**N8-Acetylspermidine**

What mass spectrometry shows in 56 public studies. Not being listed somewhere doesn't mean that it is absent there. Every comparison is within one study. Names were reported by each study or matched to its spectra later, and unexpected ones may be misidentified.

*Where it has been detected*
• cultured cells (Escherichia coli): 4 studies
• urine (Homo sapiens): 4 studies
• blood plasma (Mus musculus): 4 studies
• liver (Mus musculus): 4 studies
• blood serum (Homo sapiens): 3 studies
• whole animal (Caenorhabditis elegans): 2 studies
• A549 cells (Homo sapiens): 2 studies
• blood plasma (Homo sapiens): 2 studies
• feces (Mus musculus): 2 studies
• blood serum (Mus musculus): 2 studies
• heart (Mus musculus): 2 studies
• whole plant (Arabidopsis thaliana): 1 study
• A549 cells (Homo sapiens with Rickettsia parkeri): 1 study
• tibia (Homo sapiens): 1 study
• sputum (Homo sapiens): 1 study
• liver (Homo sapiens): 1 study
• jejunum lumen (Homo sapiens): 1 study
• saliva (Homo sapiens): 1 study
• JHOC-5 cells (Homo sapiens): 1 study
• IMR-90 cells (Homo sapiens): 1 study
• clear cell renal cell carcinoma (Homo sapiens): 1 study
• kidney (Homo sapiens): 1 study
• duodenum content (Mus musculus): 1 study
• feces (Mus musculus with Bacteroides acidifaciens): 1 study
• feces (Mus musculus with Clostridia): 1 study
• feces (Mus musculus with Escherichia coli): 1 study
• brain (Mus musculus): 1 study
• small intestine contents (Mus musculus): 1 study
• cecum (Mus musculus): 1 study
• cecum (Mus musculus with microbial community): 1 study
• lung airways (Mus musculus): 1 study
• cecal contents (Mus musculus): 1 study
• kidney (Mus musculus): 1 study
• spleen (Mus musculus): 1 study
• white adipose tissue (Mus musculus): 1 study
• cultured cells (Phormidium molle): 1 study
• leaf (Piper): 1 study
• cultured cells (Rahnella aquatilis): 1 study
• blood serum (Rattus norvegicus): 1 study
• liver (Rattus norvegicus): 1 study
• cerebrospinal fluid (Rattus norvegicus): 1 study
• gut (microbial community with Mus musculus): 1 study
• small intestine contents (microbial community with Mus musculus): 1 study
• cecal contents (microbial community with Mus musculus): 1 study
• feces (microbial community with Felis chaus): 1 study
• feces (microbial community with Mandrillus sphinx): 1 study
• feces (microbial community with Panthera pardus): 1 study
• feces (microbial community with Panthera tigris): 1 study
• feces (microbial community with Ursus arctos): 1 study
• feces (microbial community with Ursus thibetanus): 1 study
• feces (microbial community with Mus musculus): 1 study
• small intestine lumen (microbial community with Homo sapiens): 1 study
• stool (microbial community with Homo sapiens): 1 study

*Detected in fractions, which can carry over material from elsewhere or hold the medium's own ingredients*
• culture medium (Caenorhabditis elegans): 1 study
• cultured cells, culture medium (Phormidium molle): 1 study

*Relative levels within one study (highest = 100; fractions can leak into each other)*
• Mus musculus: olfactory bulb 100, medulla 76, pons 68, cerebellum 60, down to cerebral cortex 39

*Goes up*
• Rickettsia parkeri infection (4 days) vs mock-infected [human A549 cells]: 2.3-fold (n=5)
• fiber-rich vs fiber-free diet, both colonized with 14SM [cecal contents of BALB/c mice colonized with a 14-member synthetic human gut microbiota]: 1.7-fold (n=4)
• 14SM colonization vs germ-free, both on fiber-free diet [cecal contents of BALB/c mice colonized with a 14-member synthetic human gut microbiota vs cecal contents of germ-free BALB/c mice]: 4.7-fold (n=4)
• 14SM colonization vs germ-free, both on fiber-rich diet [cecal contents of BALB/c mice colonized with a 14-member synthetic human gut microbiota vs cecal contents of germ-free BALB/c mice]: 12-fold (n=4)
• Escherichia coli colonization vs germ-free [feces of germ-free C57BL/6 mice]: 4.2-fold (n=3)
• cecal ligation and puncture sepsis (24 h) vs sham, both given 12C-serine [kidney of adult mice]: 12-fold (n=4)
• CLP sepsis (24 h) vs sham surgery, both given serine [white adipose tissue of mice]: 15-fold (n=4)

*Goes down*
• A-485 vs DMSO, both with doxycycline [human A549 lung cancer cells with doxycycline-inducible NRF2 shRNA and luciferase control]: 1.6-fold (n=4)

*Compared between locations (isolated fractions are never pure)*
• olfactory bulb vs cerebral cortex [brain regions of 92-week-old wild-type C57BL/6N mice]: 2.2-fold higher (n=15)